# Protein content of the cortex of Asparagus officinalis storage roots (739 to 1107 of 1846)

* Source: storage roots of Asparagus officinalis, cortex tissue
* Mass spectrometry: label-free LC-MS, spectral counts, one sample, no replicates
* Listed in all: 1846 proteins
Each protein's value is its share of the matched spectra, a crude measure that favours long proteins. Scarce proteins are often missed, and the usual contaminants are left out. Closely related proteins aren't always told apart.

* 40S ribosomal protein S25-2-like (1150748055)  310 ppm
* pyruvate dehydrogenase E1 component subunit beta-1, mitochondrial-like (1150744371)  310 ppm
* transmembrane 9 superfamily member 7-like (1150680081)  310 ppm
* subtilisin-like protease SBT3.17 (1150701562)  300 ppm
* neutral ceramidase-like (1150725076)  300 ppm
* serine-threonine kinase receptor-associated protein-like (1150680042)  300 ppm
* probable protein phosphatase 2C 60 (1150710298)  300 ppm
* nascent polypeptide-associated complex subunit beta-like (1150698610)  300 ppm
* berberine bridge enzyme-like 8 (1150719563)  300 ppm
* vesicle-associated membrane protein 711-like (1150734872)  300 ppm
* heat shock 70 kDa protein 17 isoform X1 (1150716345)  300 ppm
* TOM1-like protein 2 (1150700013)  300 ppm
* oxysterol-binding protein-related protein 3C-like (1150721607)  300 ppm
* DNA-binding protein DDB_G0278111 (1150676518)  300 ppm
* 26S proteasome non-ATPase regulatory subunit 14 homolog (1150713539)  300 ppm
* eukaryotic peptide chain release factor subunit 1-3-like (1150692231)  290 ppm
* proteasome subunit beta type-5-like (1150746340)  290 ppm
* beta-fructofuranosidase, insoluble isoenzyme 3-like (1150742863)  290 ppm
* succinate dehydrogenase subunit 6, mitochondrial (1150749205)  290 ppm
* ras-related protein RIC1-like (1150676344)  290 ppm
* phosphoglycerate mutase-like protein 1 isoform X1 (1150697646)  290 ppm
* vesicle-associated protein 1-1-like (1150733323)  290 ppm
* aspartic proteinase-like (1150725652)  290 ppm
* DEAD-box ATP-dependent RNA helicase 38-like (1150676799)  290 ppm
* eukaryotic translation initiation factor 2 subunit alpha homolog (1150706509)  290 ppm
* heat shock protein 81-1 isoform X2 (1150707031)  290 ppm
* desiccation-related protein PCC13-62-like (1150742543)  290 ppm
* mannose-1-phosphate guanyltransferase alpha-like (1150741341)  290 ppm
* triosephosphate isomerase, chloroplastic (1150732984)  290 ppm
* cysteine proteinase inhibitor 12-like, partial (1150726235)  290 ppm
* alpha-1,4-glucan-protein synthase (1150694320)  290 ppm
* phosphoglycerate kinase, cytosolic-like (1150728136)  290 ppm
* WD-40 repeat-containing protein MSI4-like (1150696142)  290 ppm
* eukaryotic translation initiation factor 3 subunit M-like (1150684259)  280 ppm
* uncharacterized protein LOC109833719 (1150692283)  280 ppm
* RGG repeats nuclear RNA binding protein A-like (1150676315)  280 ppm
* myb-like protein X (1150717569)  280 ppm
* cysteine synthase-like (1150683647)  280 ppm
* delta-1-pyrroline-5-carboxylate synthase-like isoform X2 (1150715216)  280 ppm
* protein transport protein SEC31 homolog B-like (1150710840)  280 ppm
* ADP-ribosylation factor-like protein 8a (1150736252)  280 ppm
* blue copper protein-like (1150697460)  280 ppm
* 60S ribosomal protein L13-1-like isoform X2 (1150746950)  280 ppm
* 10 kDa chaperonin, mitochondrial-like (1150686999)  280 ppm
* cytochrome c oxidase subunit 6a, mitochondrial-like (1150693956)  280 ppm
* acyl carrier protein 1, chloroplastic-like (1150727114)  280 ppm
* small ubiquitin-related modifier 1-like (1150743898)  280 ppm
* ADP,ATP carrier protein 1, mitochondrial-like (1150691491)  280 ppm
* stem-specific protein TSJT1-like (1150671988)  280 ppm
* probable sucrose-phosphate synthase 2 (1150700275)  280 ppm
* proteasome subunit alpha type-7-like (1150735099)  280 ppm
* proline--tRNA ligase (1150693150)  280 ppm
* ras-related protein RABE1c (1150734499)  280 ppm
* glyceraldehyde-3-phosphate dehydrogenase GAPCP2, chloroplastic-like (1150718517)  280 ppm
* succinate dehydrogenase subunit 5, mitochondrial-like (1150684524)  280 ppm
* RNA-binding KH domain-containing protein RCF3-like isoform X1 (1150727576)  280 ppm
* bifunctional cystathionine gamma-lyase/cysteine synthase-like isoform X1 (1150716618)  280 ppm
* uncharacterized protein LOC109837145 isoform X1 (1150700041)  280 ppm
* leucine aminopeptidase 2, chloroplastic-like (1150675020)  280 ppm
* protein argonaute 4B-like (1150726656)  280 ppm
* 26S proteasome non-ATPase regulatory subunit 12 homolog A-like (1150709453)  280 ppm
* uncharacterized protein LOC109835716 isoform X1 (1150696691)  280 ppm
* 60S ribosomal protein L37-3-like (1150677420)  280 ppm
* peroxidase 64 (1150729885)  280 ppm
* uncharacterized protein LOC109847828, partial (1150723735)  270 ppm
* uncharacterized protein At5g02240-like isoform X1 (1150735239)  270 ppm
* proton pump-interactor 1-like (1150709352)  270 ppm
* soluble inorganic pyrophosphatase 6, chloroplastic, partial (1150723654)  270 ppm
* glucosidase 2 subunit beta (1150727038)  270 ppm
* pathogenesis-related protein 1-like (1150687972)  270 ppm
* cytochrome P450-like (1150748158)  270 ppm
* far upstream element-binding protein 2-like (1150676325)  270 ppm
* tyrosine--tRNA ligase 1, cytoplasmic (1150679000)  270 ppm
* probable glucan 1,3-alpha-glucosidase, partial (1150741262)  270 ppm
* 40S ribosomal protein S7-like (1150739818)  270 ppm
* importin subunit beta-1-like (1150716393)  270 ppm
* acetylornithine aminotransferase, mitochondrial-like (1150724081)  270 ppm
* hemoglobin-2-like (1150690824)  270 ppm
* UDP-sugar pyrophosphorylase isoform X1 (1150677320)  270 ppm
* NADH dehydrogenase [ubiquinone] 1 alpha subcomplex subunit 6 (1150727760)  260 ppm
* uncharacterized protein At2g17340-like (1150715114)  260 ppm
* argininosuccinate synthase, chloroplastic-like isoform X2 (1150717145)  260 ppm
* beta-glucosidase 24-like isoform X3 (1150745456)  260 ppm
* pyruvate dehydrogenase E1 component subunit alpha, mitochondrial (1150686443)  260 ppm
* NAD(P)H dehydrogenase (quinone) FQR1-like (1150718881)  260 ppm
* 40S ribosomal protein S27-2-like (1150692822)  260 ppm
* 60S ribosomal protein L15-1 (1150733473)  260 ppm
* glycine-rich RNA-binding protein 7-like (1150695731)  260 ppm
* 3-dehydroquinate synthase, chloroplastic (1150723308)  260 ppm
* HMG1/2-like protein (1150678014)  260 ppm
* pyrophosphate--fructose 6-phosphate 1-phosphotransferase subunit beta 1, partial (1150737422)  260 ppm
* cytochrome P450 90B1-like (1150690507)  260 ppm
* 4-coumarate--CoA ligase 1-like (1150708041)  260 ppm
* uncharacterized protein LOC109831306 (1150686093)  260 ppm
* peroxiredoxin-2E-1, chloroplastic (1150685425)  260 ppm
* asparagine synthetase [glutamine-hydrolyzing]-like (1150683054)  260 ppm
* signal recognition particle receptor subunit beta-like (1150676304)  250 ppm
* vacuolar-sorting receptor 1-like (1150732581)  250 ppm
* copper transport protein ATX1-like (1150684238)  250 ppm
* ATP-citrate synthase alpha chain protein 2-like (1150726801)  250 ppm
* protein transport protein Sec24-like At4g32640 (1150746356)  250 ppm
* malate dehydrogenase, chloroplastic-like (1150733644)  250 ppm
* translation machinery-associated protein 22 (1150680001)  250 ppm
* glutathione S-transferase zeta class-like isoform X1 (1150683576)  250 ppm
* beta-galactosidase 6 isoform X1 (1150697636)  250 ppm
* plastidic ATP/ADP-transporter-like (1150679542)  250 ppm
* succinate dehydrogenase subunit 7, mitochondrial-like (1150699584)  250 ppm
* alpha-soluble NSF attachment protein-like (1150748176)  250 ppm
* dnaJ protein ERDJ3B-like (1150687521)  250 ppm
* uncharacterized protein LOC109841763 (1150711284)  250 ppm
* 3-oxo-Delta(4,5)-steroid 5-beta-reductase-like (1150723526)  250 ppm
* 3-oxoacyl-[acyl-carrier-protein] synthase III, chloroplastic-like isoform X1 (1150709719)  240 ppm
* importin beta-like SAD2 (1150701565)  240 ppm
* NADH dehydrogenase [ubiquinone] 1 alpha subcomplex subunit 8-B-like (1150725447)  240 ppm
* uncharacterized protein At3g03773-like (1150728030)  240 ppm
* stomatin-like protein 2, mitochondrial (1150733557)  240 ppm
* synaptotagmin-2-like (1150701685)  240 ppm
* uncharacterized protein LOC109829145 (1150681330)  240 ppm
* eukaryotic translation initiation factor-like (1150675721)  240 ppm
* ATPase 11, plasma membrane-type-like (1150693231)  240 ppm
* probable glucan 1,3-beta-glucosidase A (1150692854)  240 ppm
* thioredoxin M1, chloroplastic-like (1150677718)  240 ppm
* ras-related protein RABH1b (1150734064)  240 ppm
* probable aldo-keto reductase 2 isoform X1 (1150742807)  240 ppm
* protein BTR1-like (1150677196)  240 ppm
* pathogenesis-related protein 1-like (1150722480)  240 ppm
* syntaxin-71-like (1150679715)  240 ppm
* uncharacterized protein LOC109830654 (1150684856)  240 ppm
* DEAD-box ATP-dependent RNA helicase 56-like (1150709049)  240 ppm
* KH domain-containing protein HEN4-like (1150716404)  240 ppm
* uncharacterized protein LOC109821105 (1150737734)  240 ppm
* ADP-ribosylation factor 1-like (1150708519)  240 ppm
* uncharacterized protein LOC109839154 (1150704858)  240 ppm
* presequence protease 1, chloroplastic/mitochondrial-like (1150716248)  240 ppm
* acyl carrier protein 1, chloroplastic-like (1150744582)  240 ppm
* glutathione S-transferase T1-like (1150699556)  240 ppm
* prohibitin-3, mitochondrial-like (1150736510)  240 ppm
* acetolactate synthase 1, chloroplastic-like (1150720558)  240 ppm
* cytochrome b-c1 complex subunit 7-2 (1150692551)  240 ppm
* 40S ribosomal protein S21 (1150736212)  240 ppm
* neurofilament heavy polypeptide-like (1150680557)  240 ppm
* 60S ribosomal protein L36a (1150714410)  240 ppm
* short-chain type dehydrogenase/reductase-like (1150690052)  240 ppm
* tubulin beta chain (1150690433)  240 ppm
* asparagine--tRNA ligase, cytoplasmic 1-like (1150739698)  240 ppm
* tubulin beta-2 chain-like (1150699538)  240 ppm
* nucleolin 1 (1150731934)  240 ppm
* 17.0 kDa class II heat shock protein-like (1150675350)  240 ppm
* glucuronoxylan 4-O-methyltransferase 1-like (1150748858)  240 ppm
* seed trypsin/chymotrypsin inhibitor IVA-like (1150715430)  240 ppm
* ABC transporter E family member 2 isoform X1 (1150706619)  240 ppm
* nucleosome assembly protein 1 (1150736208)  240 ppm
* 60S ribosomal protein L18-3 (1150741417)  240 ppm
* serine/threonine-protein kinase SAPK7-like (1150743170)  240 ppm
* proteasome subunit beta type-1-like (1150679105)  240 ppm
* cyanate hydratase (1150697993)  240 ppm
* pto-interacting protein 1-like isoform X1 (1150670145)  240 ppm
* 6-phosphogluconate dehydrogenase, decarboxylating 1 (1150699637)  240 ppm
* cytochrome b-c1 complex subunit Rieske-4, mitochondrial-like, partial (1150742517)  240 ppm
* protein TONNEAU 1a-like (1150682936)  240 ppm
* polyadenylate-binding protein 8-like (1150709882)  240 ppm
* protein disulfide isomerase-like 2-3 (1150734901)  230 ppm
* serine/threonine-protein phosphatase 2A 65 kDa regulatory subunit A beta isoform-like (1150707288)  230 ppm
* probable 3-hydroxyisobutyrate dehydrogenase-like 1, mitochondrial (1150712230)  230 ppm
* protein CURVATURE THYLAKOID 1D, chloroplastic-like (1150689645)  230 ppm
* 28 kDa heat- and acid-stable phosphoprotein (1150676294)  230 ppm
* coatomer subunit beta'-1-like (1150679462)  230 ppm
* glutathione synthetase, chloroplastic-like isoform X2 (1150687058)  230 ppm
* superoxide dismutase (1150718924)  230 ppm
* chaperone protein dnaJ 10-like (1150676491)  230 ppm
* uncharacterized protein LOC109838270 (1150703248)  230 ppm
* probable signal peptidase complex subunit 2 (1150738645)  230 ppm
* protein disulfide isomerase-like 1-5 (1150735371)  230 ppm
* uncharacterized protein LOC109841042 (1150709671)  230 ppm
* 60S ribosomal protein L27a-2-like (1150695079)  230 ppm
* uncharacterized protein LOC109819686 (1150734232)  230 ppm
* eukaryotic translation initiation factor 3 subunit E (1150732987)  230 ppm
* aldehyde dehydrogenase family 3 member F1-like (1150705793)  230 ppm
* uncharacterized protein LOC109830672 isoform X1 (1150684925)  230 ppm
* fructose-bisphosphate aldolase 3, chloroplastic (1150718223)  230 ppm
* coatomer subunit epsilon-1-like (1150736680)  230 ppm
* brefeldin A-inhibited guanine nucleotide-exchange protein 2-like (1150673717)  230 ppm
* uncharacterized protein LOC109828852 (1150680398)  220 ppm
* uncharacterized protein LOC109836937 isoform X1 (1150699474)  220 ppm
* ESCRT-related protein CHMP1B (1150709907)  220 ppm
* multiprotein-bridging factor 1b-like, partial (1150720568)  220 ppm
* eukaryotic translation initiation factor 3 subunit K (1150719248)  220 ppm
* putative D-cysteine desulfhydrase 1, mitochondrial (1150736034)  220 ppm
* GEM-like protein 5 (1150742478)  220 ppm
* ubiquitin receptor RAD23d-like (1150727790)  220 ppm
* putrescine hydroxycinnamoyltransferase 1-like (1150711748)  220 ppm
* ras-related protein Rab7-like (1150670330)  220 ppm
* glutamine synthetase nodule isozyme-like (1150677882)  220 ppm
* protein argonaute 1A-like (1150698695)  220 ppm
* uncharacterized protein LOC109836754 isoform X1 (1150698991)  220 ppm
* 10 kDa chaperonin 1, chloroplastic-like (1150747634)  220 ppm
* uncharacterized protein LOC109822150 (1150739541)  220 ppm
* reticulon-like protein B8 (1150690346)  220 ppm
* glutathione S-transferase DHAR2-like (1150682857)  220 ppm
* 18.1 kDa class I heat shock protein-like (1150733101)  220 ppm
* pectin acetylesterase 7-like (1150705932)  220 ppm
* alkaline/neutral invertase CINV2-like (1150705936)  220 ppm
* peroxidase 50-like, partial (1150737680)  220 ppm
* histidine--tRNA ligase, cytoplasmic-like isoform X1 (1150678585)  220 ppm
* biotin carboxylase 1, chloroplastic-like (1150717773)  210 ppm
* probable LRR receptor-like serine/threonine-protein kinase At1g06840 (1150725132)  210 ppm
* nitrilase-like protein 2 (1150670723)  210 ppm
* peroxidase 72-like (1150676487)  210 ppm
* uncharacterized protein LOC109836591 (1150698527)  210 ppm
* probable glutathione S-transferase parA (1150718160)  210 ppm
* chalcone--flavonone isomerase (1150729408)  210 ppm
* phosphoserine phosphatase, chloroplastic-like (1150693314)  210 ppm
* protein RETICULATA-RELATED 3, chloroplastic-like, partial (1150685724)  210 ppm
* proliferating cell nuclear antigen-like (1150739204)  210 ppm
* isoleucine--tRNA ligase, cytoplasmic (1150693758)  210 ppm
* plasma membrane ATPase-like isoform X1 (1150707939)  210 ppm
* cinnamoyl-CoA reductase 1-like isoform X1 (1150715909)  210 ppm
* glycerol-3-phosphate 2-O-acyltransferase 4-like (1150673409)  210 ppm
* 22.7 kDa class IV heat shock protein-like (1150745675)  210 ppm
* 40S ribosomal protein S3a (1150736143)  210 ppm
* uncharacterized protein LOC109827032 (1150668503)  210 ppm
* LIM domain-containing protein WLIM1-like (1150736465)  210 ppm
* thioredoxin-like protein CXXS1 (1150741002)  210 ppm
* 1-aminocyclopropane-1-carboxylate oxidase 1-like (1150676514)  210 ppm
* BAG family molecular chaperone regulator 7 (1150732156)  210 ppm
* fasciclin-like arabinogalactan protein 7 (1150706958)  210 ppm
* probable peroxygenase 5 (1150720078)  210 ppm
* subtilisin-like protease SBT5.6 isoform X1 (1150743764)  200 ppm
* transmembrane emp24 domain-containing protein p24beta2-like (1150672892)  200 ppm
* probable polygalacturonase (1150687475)  200 ppm
* AP-2 complex subunit sigma-like (1150700055)  200 ppm
* non-specific lipid-transfer protein-like 1 (1150669333)  200 ppm
* gamma carbonic anhydrase-like 2, mitochondrial (1150684665)  200 ppm
* 14 kDa zinc-binding protein (1150684962)  200 ppm
* quinone oxidoreductase-like protein 2 homolog (1150712940)  200 ppm
* UDP-glycosyltransferase 91A1-like (1150720372)  200 ppm
* 26S proteasome non-ATPase regulatory subunit 4 homolog (1150701764)  200 ppm
* thioredoxin-like protein Clot (1150714856)  200 ppm
* acetyl-coenzyme A synthetase, chloroplastic/glyoxysomal (1150744766)  200 ppm
* uncharacterized protein LOC109845059 (1150718515)  200 ppm
* zinc finger CCCH domain-containing protein 14-like (1150715038)  200 ppm
* uric acid degradation bifunctional protein TTL-like (1150704027)  200 ppm
* uncharacterized protein LOC109828428 (1150671332)  200 ppm
* poly(U)-specific endoribonuclease-B isoform X1 (1150704237)  200 ppm
* isopentenyl-diphosphate Delta-isomerase I (1150684332)  200 ppm
* flowering locus K homology domain-like (1150695103)  200 ppm
* endoglucanase 24-like isoform X1 (1150679120)  200 ppm
* 70 kDa peptidyl-prolyl isomerase-like (1150746986)  200 ppm
* signal recognition particle subunit SRP72-like (1150698738)  200 ppm
* 60S ribosomal protein L37a (1150736625)  200 ppm
* transmembrane 9 superfamily member 3 (1150725180)  200 ppm
* ABC transporter F family member 1 (1150728169)  200 ppm
* ras-related protein RIC2 (1150717011)  200 ppm
* elicitor-responsive protein 1 isoform X1 (1150682731)  200 ppm
* uncharacterized protein LOC109847724 (1150723532)  200 ppm
* chaperonin CPN60-2, mitochondrial-like (1150677440)  200 ppm
* dirigent protein 22-like (1150683984)  200 ppm
* peroxidase 51-like (1150729600)  200 ppm
* 60S acidic ribosomal protein P2A-like (1150748446)  200 ppm
* peroxisomal fatty acid beta-oxidation multifunctional protein MFP2-like isoform X1 (1150725957)  200 ppm
* uncharacterized protein LOC109826193 (1150749287)  200 ppm
* omega-amidase, chloroplastic (1150726432)  200 ppm
* 40S ribosomal protein S30 (1150720618)  200 ppm
* ankyrin repeat domain-containing protein 2A-like (1150700827)  200 ppm
* uncharacterized protein At5g48480 (1150747079)  190 ppm
* uncharacterized protein LOC109842658 (1150712722)  190 ppm
* protein CELLULOSE SYNTHASE INTERACTIVE 1-like (1150689119)  190 ppm
* probable 6-phosphogluconolactonase 4, chloroplastic (1150733241)  190 ppm
* beta-adaptin-like protein B (1150683586)  190 ppm
* acyl-coenzyme A oxidase 4, peroxisomal-like (1150714278)  190 ppm
* probable cellulose synthase A catalytic subunit 5 (1150715419)  190 ppm
* uncharacterized protein LOC109844848 (1150718019)  190 ppm
* mitochondrial amidoxime reducing component 2-like (1150719677)  190 ppm
* auxin-repressed 12.5 kDa protein (1150691461)  190 ppm
* vesicle-associated protein 1-3-like (1150733851)  190 ppm
* NADH dehydrogenase [ubiquinone] 1 beta subcomplex subunit 9 (1150735834)  190 ppm
* malate dehydrogenase, glyoxysomal-like (1150723652)  190 ppm
* tubulin beta-1 chain (1150726041)  190 ppm
* RNA-binding KH domain-containing protein PEPPER-like (1150746552)  190 ppm
* brefeldin A-inhibited guanine nucleotide-exchange protein 5 isoform X1 (1150693815)  190 ppm
* 20 kDa chaperonin, chloroplastic-like (1150695119)  190 ppm
* uncharacterized protein LOC109848316 isoform X1 (1150725061)  190 ppm
* uncharacterized protein LOC109851579 (1150733288)  180 ppm
* 40S ribosomal protein S9-2-like (1150746312)  180 ppm
* probable beta-1,4-xylosyltransferase IRX10L (1150743435)  180 ppm
* SKP1-like protein 1A (1150701715)  180 ppm
* glycerophosphodiester phosphodiesterase GDPDL3-like (1150709408)  180 ppm
* transmembrane 9 superfamily member 11-like (1150710088)  180 ppm
* far upstream element-binding protein 2-like (1150750260)  180 ppm
* uncharacterized protein LOC109830679 (1150684949)  180 ppm
* uncharacterized protein OsI_027940-like (1150672122)  180 ppm
* aldehyde dehydrogenase family 2 member C4-like (1150734400)  180 ppm
* tetraspanin-3 (1150724521)  180 ppm
* stromal 70 kDa heat shock-related protein, chloroplastic-like (1150743377)  180 ppm
* cytochrome P450 98A2 (1150734984)  180 ppm
* universal stress protein PHOS34-like (1150730951)  180 ppm
* peroxisomal 2,4-dienoyl-CoA reductase-like (1150718774)  180 ppm
* ATP synthase subunit O, mitochondrial (1150680865)  180 ppm
* iron-sulfur cluster assembly protein 1-like (1150680751)  180 ppm
* 40S ribosomal protein S25-4-like (1150684211)  180 ppm
* 40S ribosomal protein S10-1-like (1150684097)  180 ppm
* probable methyltransferase PMT26 (1150743925)  180 ppm
* acetyl-coenzyme A carboxylase carboxyl transferase subunit alpha, chloroplastic (1150731920)  180 ppm
* probable serine protease EDA2 isoform X1 (1150706070)  180 ppm
* aldose 1-epimerase (1150698495)  180 ppm
* ATP-dependent 6-phosphofructokinase 6-like (1150676323)  180 ppm
* protein transport protein SEC13 homolog B-like (1150709125)  180 ppm
* coatomer subunit beta'-1-like (1150696458)  170 ppm
* uncharacterized protein LOC109820829 (1150677961)  170 ppm
* uncharacterized protein LOC109835250 (1150695739)  170 ppm
* pyruvate dehydrogenase E1 component subunit beta-like (1150732921)  170 ppm
* uric acid degradation bifunctional protein TTL-like (1150731758)  170 ppm
* acetate/butyrate--CoA ligase AAE7, peroxisomal-like (1150724127)  170 ppm
* uncharacterized protein LOC109847110 (1150676308)  170 ppm
* cyclic phosphodiesterase-like (1150672670)  170 ppm
* ERBB-3 BINDING PROTEIN 1 isoform X1 (1150734605)  170 ppm
* endoglucanase 10-like (1150733056)  170 ppm
* peroxidase 3-like (1150691005)  170 ppm
* 60S ribosomal protein L31 (1150676164)  170 ppm
* protein-L-isoaspartate O-methyltransferase-like isoform X1 (1150698868)  170 ppm
* 2'-deoxymugineic-acid 2'-dioxygenase-like isoform X2 (1150722585)  170 ppm
* 26S proteasome non-ATPase regulatory subunit 11 homolog (1150734036)  170 ppm
* inosine-5'-monophosphate dehydrogenase-like, partial (1150703968)  170 ppm
* thaumatin-like protein (1150690425)  170 ppm
* V-type proton ATPase subunit E-like (1150713160)  170 ppm
* probable nucleoredoxin 2 isoform X1 (1150691745)  170 ppm
* alpha-xylosidase 1-like (1150681399)  170 ppm
* eukaryotic translation initiation factor-like (1150710306)  170 ppm
* 60S ribosomal protein L36-3-like (1150750232)  170 ppm
* glutamine--tRNA ligase (1150747588)  170 ppm
* UDP-D-apiose/UDP-D-xylose synthase 2-like (1150732341)  170 ppm
* 5'-methylthioadenosine/S-adenosylhomocysteine nucleosidase 2-like, partial (1150733609)  170 ppm
* 60S ribosomal protein L27-3 (1150706675)  170 ppm
* uncharacterized protein LOC109839915 (1150706478)  170 ppm
* IAA-amino acid hydrolase ILR1-like 7 (1150699127)  170 ppm
* UDP-glucose:glycoprotein glucosyltransferase (1150748877)  170 ppm
* syntaxin-52-like isoform X1 (1150726536)  160 ppm
* 40S ribosomal protein S26-2-like (1150683224)  160 ppm
* sterol 3-beta-glucosyltransferase UGT80A2 (1150698245)  160 ppm
* 3-hydroxyisobutyryl-CoA hydrolase 1-like (1150700970)  160 ppm
* delta(24)-sterol reductase-like (1150724297)  160 ppm
* probable V-type proton ATPase subunit H (1150743008)  160 ppm
* caffeoylshikimate esterase (1150720312)  160 ppm
* nucleoside diphosphate kinase 1-like (1150704732)  160 ppm
* eukaryotic translation initiation factor 3 subunit F-like (1150735660)  160 ppm
* uncharacterized protein LOC109829010 (1150680863)  160 ppm
* transmembrane emp24 domain-containing protein p24delta3-like (1150739303)  160 ppm
* enhancer of mRNA-decapping protein 4-like isoform X1 (1150676773)  160 ppm
* tabersonine 16-O-methyltransferase-like (1150669628)  160 ppm
* 60S ribosomal protein L7a-1-like (1150743563)  160 ppm
* large proline-rich protein BAG6 isoform X4 (1150748322)  160 ppm
* protein CREG1 (1150741220)  160 ppm
* heat shock 70 kDa protein 8 (1150736297)  160 ppm
* protein transport protein Sec61 subunit alpha-like (1150670022)  160 ppm
* polyadenylate-binding protein 2-like (1150738028)  160 ppm
* pathogenesis-related protein PRB1-3-like (1150727454)  160 ppm
* gamma-glutamyltranspeptidase 3-like isoform X1 (1150726501)  160 ppm
* cytochrome P450 90B2-like (1150694000)  160 ppm
* acyl-coenzyme A oxidase 3, peroxisomal-like (1150681641)  160 ppm
* serine hydroxymethyltransferase 3, chloroplastic isoform X1 (1150679590)  160 ppm
* beta-fructofuranosidase, insoluble isoenzyme 4-like (1150684207)  160 ppm
* importin-5-like (1150692377)  150 ppm
* delta-1-pyrroline-5-carboxylate synthase-like isoform X1 (1150682600)  150 ppm
* ABC transporter C family member 14-like (1150687372)  150 ppm
* DNA ligase 1-like (1150689930)  150 ppm
* uncharacterized protein LOC109833732 (1150692311)  150 ppm
* probable protein phosphatase 2C 59 (1150710534)  150 ppm
* cytochrome P450 86B1-like (1150705833)  150 ppm
* diacylglycerol kinase 3-like (1150708117)  150 ppm